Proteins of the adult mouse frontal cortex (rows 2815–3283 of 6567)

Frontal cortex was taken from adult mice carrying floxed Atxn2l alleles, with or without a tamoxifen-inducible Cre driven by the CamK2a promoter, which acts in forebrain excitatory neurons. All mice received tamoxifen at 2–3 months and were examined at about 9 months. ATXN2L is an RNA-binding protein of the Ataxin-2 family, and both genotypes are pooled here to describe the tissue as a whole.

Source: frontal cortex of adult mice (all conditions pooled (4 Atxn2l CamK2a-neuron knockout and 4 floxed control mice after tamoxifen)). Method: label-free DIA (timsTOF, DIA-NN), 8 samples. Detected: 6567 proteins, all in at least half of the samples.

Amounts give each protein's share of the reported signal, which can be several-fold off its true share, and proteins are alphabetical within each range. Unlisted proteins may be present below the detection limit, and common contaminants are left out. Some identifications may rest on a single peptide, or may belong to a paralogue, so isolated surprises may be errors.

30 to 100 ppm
ABLIM3; ACBD5; ADNP; AJM1; AKR1B15; ANKRD29; ARFGEF1; ARHGAP39; ARHGEF11; ASTN2; ATAD3A; ATP12A; ATP13A1; ATXN10; BNIP3; BOD1; BPNT2; Chromosome 1 open reading frame 198 (C1orf198) from Moschus moschiferus.
CACNA1A; CADPS2; CAMK2N1; CARMIL3; CAVIN2; CBARP; CBX1; CCDC43; CCNY; CDC73; Centrosomal protein 170B (CEP170B) from Oncorhynchus kisutch; Cilia- and flagella-associated protein 418 (CFAP418) from Canis lupus; CFDP1; CHGA; CHGB; CHMP1B; CLIP3; CLPB.
CLPTM1; CLUH; CNTNAP4; COA3; COBLL1; CPD; CPT2; CRBN; CRTAC1; CTPS1; CTR9; CYTH1; DCAKD; DEK; DGLUCY; DHX30; DNAJB12; DNAJB14.
DNAJC7; DOCK9; DPM1; DYRK1A; EDIL3; EEFSEC; EIF1B; EIF2B3; EIF5B; EMC2; ENPP6; EPM2AIP1; EPS15; FABP7; Family with sequence similarity 234 member A (fam234a) from Myripristis murdjan; FBL; FBXO22; FGA.
FGF12; FMN2; FMNL1; FMR1; FNTA; FNTB; FRMD8; FYTTD1; GABRA2; GCDH; GCN1; GDAP2; GFPT1; GGCT; GID8; GIGYF2; GLDC; GMDS.
GMPPA; GOLGA1; GOLGA7; GOSR1; GPCPD1; GRIP1; GSTA2; GUK1; HCCS; HDAC1; IFT22; IGSF21; IQCB1; ITCH; IVNS1ABP; JAK1; JAKMIP2; KCTD4.
Kinase D-interacting substrate of 220 kDa (KIDINS220) from Macaca nemestrina; KIFAP3; KSR2; LCLAT1; LRFN1; LRRC4B; LSM8; LYPLA1; LYSMD1; LZTFL1; LZTS3; MBNL2; MEMO1; MIGA2; MIPEP; MRPL21; MRPL43; MSRB2.
MTA1; MTA2; MTFP1; MTMR9; MTURN; MTUS2; MTX1; MYO1B; NAA30; NDUFB1; NEBL; NEO1; NF2; NIBAN2; NPL; NT5C1A; NTRK3; NUDT9.
NUP155; NUP214; NUP98; OCIAD1; PALM; PAM; PAPSS1; PARP1; PCBD1; PCDH9; PCDHGC5; PCSK1; PDCD10; PDE8B; PDLIM1; PDPR; PDZD8; PEF1.
PELO; PHF6; PIGK; PISD; PJA2; PKIG; PLCB3; PLPPR3; PLXNC1; PPFIA4; PPP2R2C; PPP2R2D; PPP2R5B; PPTC7; PRPF3; PRRC2A; PRRC2C; PSMD5.
PTPN4; PTPRG; PUM2; PYGL; QRSL1; R3HDM2; RAB2B; RAB31; RAB3IP; RAB4A; RAD21; RALA; RALY; RAPGEFL1; RAPH1; RBBP4; RBBP7; RBBP9.
RCAN2; REM2; RGS14; RPRD2; RPS6KA2; RPS6KA3; RPS6KA5; SAFB2; SCG3; SCYL1; SDCBP; SDHAF2; SDHD; SEC63; SELENOT; SERPINB6; SH2B1; SKIC8.
SLC25A23; SLC44A2; SMAD4; SMC3; SMCHD1; SNF8; SNRNP40; SNX32; SON; SORL1; SPARCL1; SPAST; SPOCK1; SPOCK2; SRGAP1; SRP19; SRRM1; SRSF6.
SRSF9; SSRP1; STARD10; STX5; SUGP2; SV2B; SYAP1; SYT12; SYT3; TACC2; TAF15; TBC1D7; TBPL1; TDRKH; TENM2; TIA1; TMCC2; TNFAIP8L3.
TNPO1; TRAPPC3; TRAPPC8; TRIP12; TRPS1; TSN; TSPAN5; TTC39C; TTC5; TTL; TTLL12; TUBAL3; TUBGCP3; U2SURP; UAP1; UBE2L3; UBE4B; UBR1.
UQCC2; UQCR11; USP19; USP39; VPS13D; VPS28; VPS37C; WDFY3; WWP1; ZC3H4; ZDHHC17; ZNF330; ZNF512.

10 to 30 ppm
ABCB9; ACOT9; ACYP2; ADGRL2; AKAP2; AKAP9; AMER2; ANKRD34A; ANXA2; APC; APPL2; ARFGAP2; ARHGAP26; ARIH2; ARL6; ATG5; BAG4; BCKDHB; CACNB2; CAMLG; CARM1; CCDC85C; CDC16; CHAMP1; CHL1.
CHN2; CNN2; CNTN3; COL4A2; COMMD9; COPG1; COPS7B; COX6A1; CRELD2; CSNK1D; CSNK1E; DCP1A; DHRS4; DMWD; DNAJC16; DRAP1; EIF2B1; ELAVL4; ENY2; ERF; FCHO2; FDXR; FGD4; FLRT2; FRMD4A.
GAR1; GATM; GLIPR2; GOLM2; GPSM1; GRIA4; GRM4; HACE1; HDDC2; HDHD3; HECTD3; HNMT; HOPX; HSD17B8; HSPA13; HSPG2; IGF1R; IGSF8; IP6K1; ITFG1; KCND3; KCNN2; KIAA1549 (KIAA1549); LAMA2; LAMB2.
LAMTOR2; LEMD3; LPP; LSM1; LYST; MAN2C1; MAP6D1; MAPK8IP1; MCTP1; MCUR1; MID1IP1; MRPL20; MRPL27; MRPL3; MRPS16; MT-CO1; MTMR10; NAA10; NAA35; NARS2; NCLN; NCSTN; NETO1; NID2; NLGN2.
NOP10; NOP16; NUMA1; OSBPL10; PCDH19; PDE4A; PDLIM5; PDS5B; PEX5; PIR; PITHD1; PKIA; PLD3; PLS1; PNPO; POLDIP2; PPM1L; PPP1R12B; PPP1R14B; PPP1R8; PRKAA2; PRKAB2; PRKACB; PRPF4B; PSMG1.
PTPN9; PTRH1; QRICH1; RAB11FIP5; RALYL; RANBP10; RBBP6; RBM26; RER1; RGS3; RIMS2; RIPOR1; RMND5A; RNF2; RNF40; RNF7; RPA1; RPL26; SAMD12; SAP30L; SARAF; SCN8A; SCRN3; SLC25A20; SLC9A6.
SLITRK1; SMPD3; SNRK; SNX24; SPAG7; SPG7; STAT3; STIM2; STK25; STK4; STOM; SURF4; SV2C; TCP11L1; TH; THOC7; TMOD3; TMX3; TNC; TTC9C; TUBA8; TUBGCP2; TXNRD1; UBR7; UBXN1.
ULK3; UNC5C; USP32; UTRN; VPS35L; VWA5A; WDR91; YTHDC2; ZFTRAF1; ZPR1; ZYG11B.